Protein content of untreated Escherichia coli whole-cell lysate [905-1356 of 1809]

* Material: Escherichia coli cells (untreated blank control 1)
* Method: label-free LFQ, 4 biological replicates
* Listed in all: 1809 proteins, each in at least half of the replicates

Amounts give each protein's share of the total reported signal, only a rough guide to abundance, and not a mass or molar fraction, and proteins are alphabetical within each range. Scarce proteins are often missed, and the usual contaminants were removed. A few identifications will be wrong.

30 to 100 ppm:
* aas – Bifunctional protein Aas
* aceA – Isocitrate lyase
* adiA – Biodegradative arginine decarboxylase
* ahr – Aldehyde reductase Ahr
* aidB – Putative acyl-CoA dehydrogenase AidB
* aldB – Aldehyde dehydrogenase B
* allR – HTH-type transcriptional repressor AllR
* alr – Alanine racemase, biosynthetic
* ansA – L-asparaginase 1
* apaH – Bis(5'-nucleosyl)-tetraphosphatase [symmetrical]
* araA – L-arabinose isomerase
* argG – Argininosuccinate synthase
* argH – Argininosuccinate lyase
* argP – HTH-type transcriptional regulator ArgP
* argR – Arginine repressor
* aroC – Chorismate synthase
* aroE – Shikimate dehydrogenase (NADP(+))
* artP – Arginine transport ATP-binding protein ArtP
* asmA – Protein AsmA
* astD – N-succinylglutamate 5-semialdehyde dehydrogenase
* avtA – Valine--pyruvate aminotransferase
* azoR – FMN-dependent NADH:quinone oxidoreductase
* baeR – Transcriptional regulatory protein BaeR
* bioD2 – ATP-dependent dethiobiotin synthetase BioD 2
* birA – Bifunctional ligase/repressor BirA
* blc – Outer membrane lipoprotein Blc
* carA – Carbamoyl phosphate synthase small chain
* cca – Multifunctional CCA protein
* cmoA – Carboxy-S-adenosyl-L-methionine synthase
* cmoB – tRNA U34 carboxymethyltransferase
* coaA – Pantothenate kinase
* coaD – Phosphopantetheine adenylyltransferase
* corA – Magnesium transport protein CorA
* corC – Magnesium and cobalt efflux protein CorC
* cpdA – 3',5'-cyclic adenosine monophosphate phosphodiesterase CpdA
* cpxP – Periplasmic protein CpxP
* crl – Sigma factor-binding protein Crl
* csdE – Sulfur acceptor protein CsdE
* csqR – HTH-type transcriptional repressor CsqR
* cueO – Multicopper oxidase CueO
* curA – NADPH-dependent curcumin reductase
* cydC – Glutathione/L-cysteine transport system ATP-binding/permease protein CydC
* cydD – Glutathione/L-cysteine transport system ATP-binding/permease protein CydD
* cysA – Sulfate/thiosulfate import ATP-binding protein CysA
* cysB – HTH-type transcriptional regulator CysB
* cysH – Phosphoadenosine 5'-phosphosulfate reductase
* cysN – Sulfate adenylyltransferase subunit 1
* dacB – D-alanyl-D-alanine carboxypeptidase DacB
* dadX – Alanine racemase, catabolic
* dcd – dCTP deaminase
* dctA – Aerobic C4-dicarboxylate transport protein
* dcuB – Anaerobic C4-dicarboxylate transporter DcuB
* dcyD – D-cysteine desulfhydrase
* degS – Serine endoprotease DegS
* dgkA – Diacylglycerol kinase
* dkgB – Methylglyoxal reductase DkgB
* dmsB – Anaerobic dimethyl sulfoxide reductase chain B
* dnaA – Chromosomal replication initiator protein DnaA
* dnaB – Replicative DNA helicase DnaB
* dsbG – Thiol:disulfide interchange protein DsbG
* dusA – tRNA-dihydrouridine(20/20a) synthase
* dut – Deoxyuridine 5'-triphosphate nucleotidohydrolase
* efeO – Iron uptake system component EfeO
* epd – D-erythrose-4-phosphate dehydrogenase
* eptC – Phosphoethanolamine transferase EptC
* erfK – Probable L,D-transpeptidase ErfK/SrfK
* erpA – Iron-sulfur cluster insertion protein ErpA
* fabR – HTH-type transcriptional repressor FabR
* fabY – Probable acyltransferase FabY
* fadA – 3-ketoacyl-CoA thiolase FadA
* fadB – Fatty acid oxidation complex subunit alpha
* fadD – Long-chain-fatty-acid--CoA ligase
* fadE – Acyl-coenzyme A dehydrogenase
* fadL – Long-chain fatty acid transport protein
* fadR – Fatty acid metabolism regulator protein
* fhuA – Ferrichrome outer membrane transporter/phage receptor
* flgH – Flagellar L-ring protein
* flhA – Flagellar biosynthesis protein FlhA
* focA – Formate channel FocA
* folA – Dihydrofolate reductase
* folB – Dihydroneopterin aldolase
* folX – Dihydroneopterin triphosphate 2'-epimerase
* ftsN – Cell division protein FtsN
* ftsP – Cell division protein FtsP
* galT – Galactose-1-phosphate uridylyltransferase
* garD – Galactarate dehydratase (L-threo-forming)
* gcvR – Glycine cleavage system transcriptional repressor
* glgX – Glycogen debranching enzyme
* glnB – Nitrogen regulatory protein P-II 1
* glnE – Bifunctional glutamine synthetase adenylyltransferase/adenylyl-removing enzyme
* glnP – Glutamine transport system permease protein GlnP
* gloA – Lactoylglutathione lyase
* gloB – Hydroxyacylglutathione hydrolase GloB
* glpR – Glycerol-3-phosphate regulon repressor
* glrR – Transcriptional regulatory protein GlrR
* glsA1 – Glutaminase 1
* glsA2 – Glutaminase 2
* gph – Phosphoglycolate phosphatase
* gpmB – Probable phosphoglycerate mutase GpmB
* gppA – Guanosine-5'-triphosphate,3'-diphosphate pyrophosphatase
* gpr – L-glyceraldehyde 3-phosphate reductase
* gsiA – Glutathione import ATP-binding protein GsiA
* gsk – Guanosine-inosine kinase
* hdeD – Protein HdeD
* hdhA – 7alpha-hydroxysteroid dehydrogenase
* hemD – Uroporphyrinogen-III synthase
* hflD – High frequency lysogenization protein HflD
* hfq – RNA-binding protein Hfq
* hisD – Histidinol dehydrogenase
* hisH – Imidazole glycerol phosphate synthase subunit HisH
* hisI – Histidine biosynthesis bifunctional protein HisIE
* hmp – Flavohemoprotein
* hscB – Co-chaperone protein HscB
* hsdR – Type I restriction enzyme EcoKI endonuclease subunit
* hsdS – Type I restriction enzyme EcoKI specificity subunit
* hslJ – Heat shock protein HslJ
* htpX – Protease HtpX
* htrL – Protein HtrL
* hxpA – Hexitol phosphatase A
* hybA – Hydrogenase-2 operon protein HybA
* hybD – Hydrogenase 2 maturation protease
* hybO – Hydrogenase-2 small chain
* hypB – Hydrogenase maturation factor HypB
* hypE – Carbamoyl dehydratase HypE
* ibaG – Acid stress protein IbaG
* idnO – 5-keto-D-gluconate 5-reductase
* ilvA – L-threonine dehydratase biosynthetic IlvA
* iscX – Protein IscX
* ispA – Farnesyl diphosphate synthase
* ispD – 2-C-methyl-D-erythritol 4-phosphate cytidylyltransferase
* ispH – 4-hydroxy-3-methylbut-2-enyl diphosphate reductase
* jayE – Putative protein JayE
* kch – Voltage-gated potassium channel Kch
* kdgK – 2-dehydro-3-deoxygluconokinase
* kdpB – Potassium-transporting ATPase ATP-binding subunit
* lasT – Uncharacterized tRNA/rRNA methyltransferase LasT
* letB – Lipophilic envelope-spanning tunnel protein B
* lexA – LexA repressor
* lipB – Octanoyltransferase
* lolB – Outer-membrane lipoprotein LolB
* lolD – Lipoprotein-releasing system ATP-binding protein LolD
* lptA – Lipopolysaccharide export system protein LptA
* lptC – Lipopolysaccharide export system protein LptC
* lptE – LPS-assembly lipoprotein LptE
* lptM – LPS-assembly lipoprotein LptM
* lpxA – Acyl-[acyl-carrier-protein]--UDP-N-acetylglucosamine O-acyltransferase
* lpxC – UDP-3-O-acyl-N-acetylglucosamine deacetylase
* lpxL – Lipid A biosynthesis lauroyltransferase
* lsrB – Autoinducer 2-binding protein LsrB
* lsrF – 3-hydroxy-5-phosphonooxypentane-2,4-dione thiolase
* mak – Fructokinase
* mdoD – Glucans biosynthesis protein D
* mdoH – Glucans biosynthesis glucosyltransferase H
* mdtA – Multidrug resistance protein MdtA
* mdtF – Multidrug resistance protein MdtF
* menD – 2-succinyl-5-enolpyruvyl-6-hydroxy-3-cyclohexene-1-carboxylate synthase
* metF – 5,10-methylenetetrahydrofolate reductase
* metN – Methionine import ATP-binding protein MetN
* mglA – Galactose/methyl galactoside import ATP-binding protein MglA
* mgsA – Methylglyoxal synthase
* miaA – tRNA dimethylallyltransferase
* mioC – Protein MioC
* mipA – MltA-interacting protein
* mlaF – Intermembrane phospholipid transport system ATP-binding protein MlaF
* mltA – Membrane-bound lytic murein transglycosylase A
* mltB – Membrane-bound lytic murein transglycosylase B
* moaC – Cyclic pyranopterin monophosphate synthase
* moaE – Molybdopterin synthase catalytic subunit
* modE – DNA-binding transcriptional dual regulator ModE
* mog – Molybdopterin adenylyltransferase
* mpaA – Murein peptide amidase A
* mppA – Periplasmic murein peptide-binding protein MppA
* mraY – Phospho-N-acetylmuramoyl-pentapeptide-transferase
* mrcA – Penicillin-binding protein 1A
* mreC – Cell shape-determining protein MreC
* mrr – Type IV methyl-directed restriction enzyme EcoKMrr
* mscK – Mechanosensitive channel MscK
* mscL – Large-conductance mechanosensitive channel
* msyB – Acidic protein MsyB
* mug – G/U mismatch-specific DNA glycosylase
* mukE – Chromosome partition protein MukE
* mukF – Chromosome partition protein MukF
* mutL – DNA mismatch repair protein MutL
* nadR – Trifunctional NAD biosynthesis/regulator protein NadR
* nagC – DNA-binding transcriptional dual regulator NagC
* nanE – Putative N-acetylmannosamine-6-phosphate 2-epimerase
* nanY – 2,7-anhydro-N-acetylneuraminate hydratase
* napA – Periplasmic nitrate reductase
* narK – Nitrate/nitrite antiporter NarK
* narY – Respiratory nitrate reductase 2 beta chain
* nikR – Nickel-responsive regulator
* nirB – Nitrite reductase (NADH) large subunit
* nlpA – Lipoprotein 28
* nlpI – Lipoprotein NlpI
* nnr – Bifunctional NAD(P)H-hydrate repair enzyme Nnr
* nrdD – Anaerobic ribonucleoside-triphosphate reductase
* nrdR – Transcriptional repressor NrdR
* nudE – ADP compounds hydrolase NudE
* nudF – ADP-ribose pyrophosphatase
* nuoM – NADH-quinone oxidoreductase subunit M
* nuoN – NADH-quinone oxidoreductase subunit N
* nupG – Nucleoside permease NupG
* obgE – GTPase ObgE/CgtA
* ompC – Outer membrane porin C
* oppF – Oligopeptide transport ATP-binding protein OppF
* otsA – Trehalose-6-phosphate synthase
* parE – DNA topoisomerase 4 subunit B
* patD – Gamma-aminobutyraldehyde dehydrogenase
* patZ – Peptidyl-lysine N-acetyltransferase PatZ
* pcm – Protein-L-isoaspartate O-methyltransferase
* pdxK – Pyridoxine/pyridoxal/pyridoxamine kinase
* pdxY – Pyridoxal kinase PdxY
* pgsA – CDP-diacylglycerol--glycerol-3-phosphate 3-phosphatidyltransferase
* pheA – Bifunctional chorismate mutase/prephenate dehydratase
* pliG – Inhibitor of g-type lysozyme
* plsC – 1-acyl-sn-glycerol-3-phosphate acyltransferase
* potA – Spermidine/putrescine import ATP-binding protein PotA
* ppnP – Pyrimidine/purine nucleoside phosphorylase
* ppsR – Phosphoenolpyruvate synthase regulatory protein
* pqiB – Intermembrane transport protein PqiB
* preT – NAD-dependent dihydropyrimidine dehydrogenase subunit PreT
* prfA – Peptide chain release factor RF1
* prmA – Ribosomal protein L11 methyltransferase
* proP – Proline/betaine transporter
* prpD – 2-methylcitrate dehydratase
* psiF – Phosphate starvation-inducible protein PsiF
* pspB – Phage shock protein B
* pstB – Phosphate import ATP-binding protein PstB
* pth – Peptidyl-tRNA hydrolase
* ptrA – Protease 3
* ptsN – Nitrogen regulatory protein
* ptsP – Phosphoenolpyruvate-dependent phosphotransferase system
* purD – Phosphoribosylamine--glycine ligase
* purM – Phosphoribosylformylglycinamidine cyclo-ligase
* pxpC – 5-oxoprolinase subunit C
* queA – S-adenosylmethionine:tRNA ribosyltransferase-isomerase
* queE – 7-carboxy-7-deazaguanine synthase
* radA – DNA repair protein RadA
* ravA – Regulatory ATPase RavA
* rbsK – Ribokinase
* rclA – Probable pyridine nucleotide-disulfide oxidoreductase RclA
* rcnB – Nickel/cobalt homeostasis protein RcnB
* rcsD – Phosphotransferase RcsD
* rdgB – dITP/XTP pyrophosphatase
* rdsA – Ribosomal RNA dihydrouridine synthase
* rffG – dTDP-glucose 4,6-dehydratase 2
* rhlE – ATP-dependent RNA helicase RhlE
* ribB – 3,4-dihydroxy-2-butanone 4-phosphate synthase
* ribF – Bifunctional riboflavin kinase/FMN adenylyltransferase
* rihA – Pyrimidine-specific ribonucleoside hydrolase RihA
* rihC – Non-specific ribonucleoside hydrolase RihC
* rimJ – [Ribosomal protein uS5]-alanine N-acetyltransferase
* rimP – Ribosome maturation factor RimP
* rlmE – Ribosomal RNA large subunit methyltransferase E
* rlmG – Ribosomal RNA large subunit methyltransferase G
* rlmM – Ribosomal RNA large subunit methyltransferase M
* rluC – Ribosomal large subunit pseudouridine synthase C
* rluD – Ribosomal large subunit pseudouridine synthase D
* rna – Ribonuclease I
* rnt – Ribonuclease T
* rob – Right origin-binding protein
* rof – Protein rof
* rpiR – HTH-type transcriptional regulator RpiR
* rpoE – ECF RNA polymerase sigma-E factor
* rpoS – RNA polymerase sigma factor RpoS
* rseB – Sigma-E factor regulatory protein RseB
* rsfS – Ribosomal silencing factor RsfS
* rsgA – Small ribosomal subunit biogenesis GTPase RsgA
* rsmA – Ribosomal RNA small subunit methyltransferase A
* rsmD – Ribosomal RNA small subunit methyltransferase D
* rsmE – Ribosomal RNA small subunit methyltransferase E
* rsxA – Ion-translocating oxidoreductase complex subunit A
* sbcB – Exodeoxyribonuclease I
* sbcC – Nuclease SbcCD subunit C
* sbp – Sulfate-binding protein
* selB – Selenocysteine-specific elongation factor
* serB – Phosphoserine phosphatase
* slyA – Transcriptional regulator SlyA
* smpB – SsrA-binding protein
* sodC – Superoxide dismutase [Cu-Zn]
* speC – Constitutive ornithine decarboxylase
* speD – S-adenosylmethionine decarboxylase proenzyme
* speE – Polyamine aminopropyltransferase
* speG – Spermidine N(1)-acetyltransferase
* spy – Periplasmic chaperone Spy
* sspB – Stringent starvation protein B
* sufC – Probable ATP-dependent transporter SufC
* sufS – Cysteine desulfurase
* tatA – Sec-independent protein translocase protein TatA
* tatB – Sec-independent protein translocase protein TatB
* tdk – Thymidine kinase
* tehB – Tellurite methyltransferase
* thiL – Thiamine-monophosphate kinase
* tmk – Thymidylate kinase
* tolA – Tol-Pal system protein TolA
* tolR – Tol-Pal system protein TolR
* treA – Periplasmic trehalase
* trkA – Trk system potassium uptake protein TrkA
* trmA – tRNA/tmRNA (uracil-C(5))-methyltransferase
* truA – tRNA pseudouridine synthase A
* truB – tRNA pseudouridine synthase B
* trxC – Thioredoxin 2
* tsaC – Threonylcarbamoyl-AMP synthase
* tsaD – tRNA N6-adenosine threonylcarbamoyltransferase
* tusE – Sulfurtransferase TusE
* tyrA – T-protein
* ubiF – 3-demethoxyubiquinol 3-hydroxylase
* ubiG – Ubiquinone biosynthesis O-methyltransferase
* ubiI – 2-octaprenylphenol hydroxylase
* ucpA – Oxidoreductase UcpA
* ugpQ – Glycerophosphodiester phosphodiesterase, cytoplasmic
* ulaR – HTH-type transcriptional regulator UlaR
* ung – Uracil-DNA glycosylase
* uvrD – DNA helicase II
* uxuB – D-mannonate oxidoreductase
* waaG – Lipopolysaccharide glucosyltransferase WaaG
* waaQ – Lipopolysaccharide heptosyltransferase 3
* waaU – Putative lipopolysaccharide heptosyltransferase 4
* wecA – Undecaprenyl-phosphate alpha-N-acetylglucosaminyl 1-phosphate transferase
* wecG – UDP-N-acetyl-D-mannosaminuronic acid transferase
* wzzB – Chain length determinant protein
* xseB – Exodeoxyribonuclease 7 small subunit
* yaeP – UPF0253 protein YaeP
* yafJ – Putative glutamine amidotransferase YafJ
* yajL – Protein/nucleic acid deglycase 3
* ybgS – Uncharacterized protein YbgS
* ybhG – UPF0194 membrane protein YbhG
* ybiU – Uncharacterized protein YbiU
* ybiV – Sugar phosphatase YbiV
* ybjQ – UPF0145 protein YbjQ
* ycaR – UPF0434 protein YcaR
* ycbJ – Uncharacterized protein YcbJ
* ycbZ – Putative Lon protease homolog
* yccX – Acylphosphatase
* ycdX – Probable phosphatase YcdX
* yceB – Uncharacterized lipoprotein YceB
* ycfH – Uncharacterized metal-dependent hydrolase YcfH
* ycgL – Protein YcgL
* ycgM – Oxaloacetate tautomerase YcgM
* yciA – Acyl-CoA thioester hydrolase YciA
* yciT – Uncharacterized HTH-type transcriptional regulator YciT
* ydcF – Protein YdcF
* ydcS – Bifunctional polyhydroxybutyrate synthase / ABC transporter periplasmic binding protein
* ydeN – Uncharacterized sulfatase YdeN
* ydgD – Uncharacterized serine protease YdgD
* ydhR – Putative monooxygenase YdhR
* yeaO – Uncharacterized protein YeaO
* yeaY – Uncharacterized lipoprotein YeaY
* yebE – Inner membrane protein YebE
* yebF – Protein YebF
* yecJ – Uncharacterized protein YecJ
* yegP – UPF0339 protein YegP
* yegS – Lipid kinase YegS
* yehS – Uncharacterized protein YehS
* yehZ – Glycine betaine-binding protein YehZ
* yejL – UPF0352 protein YejL
* yfcD – Uncharacterized Nudix hydrolase YfcD
* yfcH – Epimerase family protein YfcH
* yfeY – Uncharacterized protein YfeY
* ygaM – Uncharacterized protein YgaM
* ygcE – Uncharacterized sugar kinase YgcE
* ygeA – Broad specificity amino-acid racemase YgeA
* yggN – Uncharacterized protein YggN
* yggS – Pyridoxal phosphate homeostasis protein
* yghA – Uncharacterized oxidoreductase YghA
* ygiB – UPF0441 protein YgiB
* ygiM – Uncharacterized protein YgiM
* yhbW – Luciferase-like monooxygenase
* yheO – Uncharacterized protein YheO
* yheS – Probable ATP-binding protein YheS
* yhhW – Quercetin 2,3-dioxygenase
* yhiI – Uncharacterized protein YhiI
* yibL – Uncharacterized protein YibL
* yicH – AsmA family protein YicH
* yidR – Uncharacterized protein YidR
* yieP – Uncharacterized HTH-type transcriptional regulator YieP
* yigB – 5-amino-6-(5-phospho-D-ribitylamino)uracil phosphatase YigB
* yigL – Pyridoxal phosphate phosphatase YigL
* yihI – Der GTPase-activating protein YihI
* yiiM – Protein YiiM
* yjaG – Uncharacterized protein YjaG
* yjbD – Uncharacterized protein YjbD
* yjdC – HTH-type transcriptional regulator YjdC
* yjdM – Protein YjdM
* yjdN – Protein YjdN
* yjgM – Uncharacterized N-acetyltransferase YjgM
* yjjI – Uncharacterized protein YjjI
* ykgE – Uncharacterized protein YkgE
* ymdB – O-acetyl-ADP-ribose deacetylase
* ymdF – Uncharacterized protein YmdF
* ynfB – UPF0482 protein YnfB
* yobA – Protein YobA
* ypdB – Transcriptional regulatory protein YpdB
* yqgE – UPF0301 protein YqgE
* yrdA – Protein YrdA
* ytfB – Cell division protein YtfB
* ytfP – Gamma-glutamylcyclotransferase family protein YtfP
* ytfQ – Galactofuranose-binding protein YtfQ
* zapA – Cell division protein ZapA
* zntA – Zinc/cadmium/lead-transporting P-type ATPase
* znuA – High-affinity zinc uptake system protein ZnuA
* zur – Zinc uptake regulation protein

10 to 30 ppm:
* arnB – UDP-4-amino-4-deoxy-L-arabinose--oxoglutarate aminotransferase
* aroF – Phospho-2-dehydro-3-deoxyheptonate aldolase, Tyr-sensitive
* basR – Transcriptional regulatory protein BasR
* csdA – Cysteine desulfurase CsdA
* cysD – Sulfate adenylyltransferase subunit 2
* dapF – Diaminopimelate epimerase
* dedD – Cell division protein DedD
* djlA – Co-chaperone protein DjlA
* eptA – Phosphoethanolamine transferase EptA
* fdnG – Formate dehydrogenase, nitrate-inducible, major subunit
* glnG – DNA-binding transcriptional regulator NtrC
* gmhB – D-glycero-beta-D-manno-heptose-1,7-bisphosphate 7-phosphatase
* iclR – Transcriptional repressor IclR
* ldcA – Murein tetrapeptide carboxypeptidase
* lplA – Lipoate-protein ligase A
* lptF – Lipopolysaccharide export system permease protein LptF
* lptG – Lipopolysaccharide export system permease protein LptG
* lpxB – Lipid-A-disaccharide synthase
* menC – o-succinylbenzoate synthase
* metB – Cystathionine gamma-synthase
* minC – Septum site-determining protein MinC
* murQ – N-acetylmuramic acid 6-phosphate etherase
* narP – Nitrate/nitrite response regulator protein NarP
* nfi – Endonuclease V
* nlpE – Lipoprotein NlpE
* pdxA – 4-hydroxythreonine-4-phosphate dehydrogenase
* preA – NAD-dependent dihydropyrimidine dehydrogenase subunit PreA
* qmcA – Protein QmcA
* rlmN – Dual-specificity RNA methyltransferase RlmN
* rnd – Ribonuclease D
* rsuA – Ribosomal small subunit pseudouridine synthase A
* sapA – Probable ABC transporter periplasmic-binding protein SapA
* sbmC – DNA gyrase inhibitor
* slmA – Nucleoid occlusion factor SlmA
* smrB – Ribosome rescue factor SmrB
* sseB – Protein SseB
* tsaE – tRNA threonylcarbamoyladenosine biosynthesis protein TsaE
* ubiB – Probable protein kinase UbiB
* waaA – 3-deoxy-D-manno-octulosonic acid transferase
* yafV – Omega-amidase YafV
* ybbO – Uncharacterized oxidoreductase YbbO
* ybfF – Esterase YbfF
* yceM – Putative oxidoreductase YceM
* ycgJ – Uncharacterized protein YcgJ
* ychJ – UPF0225 protein YchJ
* yebY – Uncharacterized protein YebY
* ygiS – Probable deoxycholate-binding periplasmic protein YgiS
* yhaJ – Probable HTH-type transcriptional regulator YhaJ
* ykgF – Uncharacterized electron transport protein YkgF
* ysgA – Putative carboxymethylenebutenolidase